Title: GDPD3 (Lysophospholipase D GDPD3), Homo sapiens

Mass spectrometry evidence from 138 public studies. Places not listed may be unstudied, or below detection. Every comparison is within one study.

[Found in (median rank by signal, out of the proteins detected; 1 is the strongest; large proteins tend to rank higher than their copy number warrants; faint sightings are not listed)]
jejunal enterocytes [rank 560 of 6200 (1 study)]
hair shaft [rank 160 of 440 (2 studies, 150 to 160)]
stratum corneum [rank 460 of 3500 (1 study)]
feces (microbial community with Homo sapiens) [rank 460 of 3000 (1 study)]
jejunal mucosa [rank 760 of 6400 (1 study)]
gastric tumor tissue [rank 410 of 1500 (1 study)]
stool [rank 220 of 370 (1 study)]
gastric tumor stroma [rank 600 of 1500 (1 study)]
H1944 cells [rank 850 of 2700 (1 study)]
jejunal enteroids [rank 1400 of 6700 (1 study)]
epidermis [rank 690 of 1400 (2 studies, 460 to 920)]
SK-BR-3 cells [rank 1400 of 5600 (3 studies, 1300 to 2000)]
amniotic fluid cells [rank 1000 of 2700 (1 study)]
colon goblet cells [rank 1600 of 6800 (1 study)]
skin organoid epidermis [rank 1600 of 7100 (1 study)]
sweat [rank 610 of 940 (1 study)]
OE33 cells [rank 1500 of 5500 (1 study)]
epithelium overlying fibroblastic foci [rank 1000 of 2500 (1 study)]
alveoli [rank 840 of 1400 (1 study)]
transplanted colon organoids [rank 1800 of 6700 (1 study)]
esophageal epithelium [rank 1100 of 2500 (1 study)]
saliva [rank 780 of 1200 (1 study)]
tubulointerstitium [rank 810 of 1300 (1 study)]
DLD-1 cells [rank 1400 of 3800 (7 studies, 980 to 4800)]
Purkinje cells [rank 1400 of 3400 (1 study)]
esophagus [rank 1100 of 2100 (5 studies, 740 to 2600)]
organotypic epidermis [rank 2000 of 6700 (1 study)]
intestinal organoid monolayers (Homo sapiens with microbial community) [rank 1900 of 6300 (1 study)]
skin [rank 1200 of 2200 (6 studies, 150 to 3200)]
naive B cells [rank 1100 of 1800 (1 study)]
MCF10A cells [rank 2200 of 6900 (4 studies, 1400 to 6500)]
LS1034 cells [rank 2500 of 7900 (1 study)]
small airway [rank 1400 of 2600 (1 study)]
sputum [rank 1200 of 1900 (2 studies)]
B cells [rank 1200 of 2000 (1 study)]
HPAF-II cells [rank 1600 of 3400 (2 studies, 1200 to 2100)]
CD8+ T cells [rank 1300 of 2100 (1 study)]
intestine [rank 1500 of 2600 (1 study)]
kidney tubules [rank 2100 of 5000 (1 study)]
rectal cancer [rank 1900 of 4000 (1 study)]
pancreatic duct-like organoids [rank 2000 of 4200 (1 study)]
MCF-7 cells [rank 2400 of 6100 (18 studies, middle half 1600 to 3600)]
colorectal adenoma [rank 2500 of 6300 (2 studies, 1500 to 3500)]
colon [rank 2100 of 4400 (3 studies, 1700 to 3300)]
colon mucosa [rank 2200 of 4200 (3 studies, 1400 to 2600)]
kidney cortex [rank 2600 of 6200 (1 study)]
kidney [rank 2400 of 4500 (3 studies, 2300 to 4400)]
colon organoids [rank 3100 of 7400 (1 study)]
OE19 cells [rank 2100 of 3200 (1 study)]
melanoma [rank 2900 of 6100 (2 studies, 2300 to 3500)]
kidney tubulointerstitium [rank 3100 of 6800 (1 study)]
urinary bladder [rank 2600 of 4600 (1 study)]
MCF7 and T47D cells [rank 3400 of 7400 (1 study)]
HCC1937 cells [rank 2500 of 4100 (1 study)]
honeycomb cyst airway [rank 2400 of 3500 (1 study)]
A431 cells [rank 3600 of 7900 (1 study)]
exocrine pancreas parenchyma [rank 3200 of 5900 (1 study)]
N/TERT-1 keratinocytes [rank 3600 of 6900 (1 study)]
patient-derived tumoroids [rank 3600 of 6600 (1 study)]
tonsil [rank 3100 of 5000 (1 study)]
colorectal cancer organoids [rank 3700 of 6300 (2 studies, 3500 to 3900)]
trophoblast stem cells [rank 3400 of 5200 (2 studies, 2900 to 3800)]
prostate cancer organoids [rank 4100 of 7100 (1 study)]
SNU-C5 cells (Homo sapiens with Escherichia coli) [rank 4600 of 9100 (1 study)]
colorectal tumor [rank 4400 of 8000 (2 studies, 4200 to 4600)]
HCT-15 cells [rank 3600 of 5400 (1 study)]
pancreatic stroma [rank 3600 of 5300 (1 study)]
22Rv1 cells [rank 4300 of 7300 (1 study)]
head and neck squamous cell carcinoma tumor [rank 4800 of 9200 (1 study)]
SNU-C5 cells [rank 4500 of 8000 (1 study)]
gastric cancer cell lines [rank 4400 of 7500 (1 study)]
Panc 10.05 cells [rank 3800 of 5500 (1 study)]
thoracic aorta [rank 4300 of 6800 (1 study)]
PEO1 cells [rank 4100 of 6300 (1 study)]
placenta barrier model [rank 4400 of 7000 (1 study)]
urothelial cells (Homo sapiens with BK polyomavirus) [rank 4600 of 7500 (1 study)]
urothelial cells [rank 4700 of 7500 (1 study)]
SU.86.86 cells [rank 5100 of 7900 (1 study)]
ovarian tumor [rank 5000 of 7300 (1 study)]
lung [rank 5800 of 9800 (2 studies, 5400 to 6300)]
SW480 cells [rank 5400 of 7900 (1 study)]

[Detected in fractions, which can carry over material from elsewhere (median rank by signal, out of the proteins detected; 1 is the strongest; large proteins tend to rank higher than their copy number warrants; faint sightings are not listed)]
SK-BR-3 cells, membranes [rank 140 of 2500 (1 study)]
MCF7 cells, membrane and organelle fraction [rank 320 of 1800 (1 study)]
colorectal cancer organoids, culture medium [rank 810 of 3700 (1 study)]

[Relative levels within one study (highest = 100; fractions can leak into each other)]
SK-BR-3 cells 100, MCF7 cells 22, HCC1937 cells 18, LCC2 cells 16, down to HCC1569 cells 11
HCC1419 cells 100, MCF7 cells 41, SUM149PT cells 21, BT-20 cells 20, down to CAL-51 cells 14
HCC1937 cells 100, SUM185PE cells 88, MDA-MB-468 cells 22, HCC1599 cells 18, down to BT-549 cells 15
SK-BR-3 cells membranes 100, PNT2 cells membranes 12
MCF7 cells 100, A431 cells 19

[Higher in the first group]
differentiated epithelial cells of human colon organoids grown in vitro vs stem cells of human colon organoids grown in vitro | differentiated cells vs stem cells | 2.4× (n=3)
human Huh7 hepatoma cells | MERS-CoV infection (24 h) vs mock | 1.4× (n=3)
human jejunal enteroids derived from adult stem cells | apical-out suspension culture vs Matrigel culture, both in differentiation medium for 6 days | 5.6× (n=4)
human K029A melanoma cells | chronic BRAF-inhibitor resistant vs parental, both DMSO-treated | 9.3× (n=3)
human K562 cells stably transduced with a lentiviral vector | LIN28A overexpression vs empty vector | 2.5× (n=3)
human LNCaP cells | compound T (48 h) vs DMSO | 1.5× (n=3)
human MCF-7 breast cancer cells FACS-sorted from 3D spheroids | co-culture with neural progenitor cells vs spheroids alone | 1.5× (n=4)
human MCF7 breast cancer cells | STARD7 shRNA knockdown vs control shRNA | 1.7× (n=3)
human PaTu-8902 pancreatic cancer cells | 500 nM brequinar (7 days) vs DMSO | 2.2× (n=3)
human PaTu-8902 pancreatic cancer cells | 5 uM brequinar (7 days) vs DMSO | 3.1× (n=3)
skin tape strips from adults with moderate-to-severe atopic dermatitis, abrocitinib arm | abrocitinib 4 weeks vs before treatment, lesional skin | 2.5× (n=11)
human SW1222 colorectal cancer cells | hypoxia vs normoxia, both at pH 7.4 | 1.9× (n=3)
human SW1222 colorectal cancer cells | hypoxia vs normoxia, both at pH 6.4 | 2.1× (n=3)
urothelial bladder cancer tissue from patients | stage T2-T3 grade 3 vs stage Ta grade 1 tumours | 18× (n=6)

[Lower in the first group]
extracellular vesicles isolated from the interstitium of human colon tissue | colon tumour vs non-tumour mucosa | 2.8× (n=10)
colon tissue of patients with metastatic colorectal cancer | primary colorectal carcinoma vs normal adjacent mucosa | 3.9× (n=4)
colon tissue from colorectal cancer patients | colorectal cancer tumor vs adjacent normal tissue | 1.8× (n=45)
colon mucosa from surgical resections of humans | inflamed Crohn's disease vs non-IBD control | 3× (n=8)
esophageal epithelial biopsies from adults | eosinophilic esophagitis vs healthy control | 1.7× (n=10)
intestinal biopsies (ileum or colon) from newly diagnosed, treatment-naive patients and healthy controls | Crohn's disease vs healthy control | 2.3× (n=67)
human LNCaP prostate cancer cells vs human RWPE-1 benign prostate epithelial cells | LNCaP prostate cancer cells vs benign RWPE-1 cells, both in MEM | quantified only in RWPE-1 MEM (n=3)
early-stage non-small cell lung cancer tumours | squamous cell carcinoma vs adenocarcinoma | 1.5× (n=32)
early-stage non-small cell lung cancer tumours | large cell neuroendocrine carcinoma vs adenocarcinoma | 1.8× (n=10)
human MCF-7 breast cancer cells | human plasma-like medium vs conventional DMEM, both in 2D culture | 1.6× (n=4)
human MCF7 breast cancer cells | tamoxifen-resistant (TAMR) vs parental, both serum-starved and unstimulated | quantified only in parental 0 min (n=3)
human MCF7 breast cancer cells | tamoxifen-resistant (TAMR) cells with 4-hydroxytamoxifen vs parental cells in normal medium | quantified only in parental (n=3)
human PC3 prostate cancer cells vs human RWPE-1 benign prostate epithelial cells | PC3 prostate cancer cells vs benign RWPE-1 cells, both in MEM | quantified only in RWPE-1 MEM (n=3)

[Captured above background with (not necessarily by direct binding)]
anti-FLAG pull-downs from human HEK293T cells transfected with 3xFLAG-tagged constructs | 3xFLAG-SidL-H571A pull-down vs 3xFLAG-GFP pull-down | quantified only in SidL-H571A bait (n=3)
avidin pull-downs of clicked proteomes from human SK-BR-3 breast cancer cells | STA-181 probe vs DMSO | quantified only in SK-BR-3 probe (n=4)

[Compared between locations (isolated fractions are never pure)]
Homo sapiens A549 cells | late vs early endosomes, infected without amphotericin B | 3.9× higher (n=3)
laser-capture microdissected formalin-fixed lung tissue from humans | fibroblastic foci vs IPF alveoli | quantified only in IPF alveoli (n=12)
Homo sapiens | MCF-7 vs HEK293 cells | 91× higher (n=3)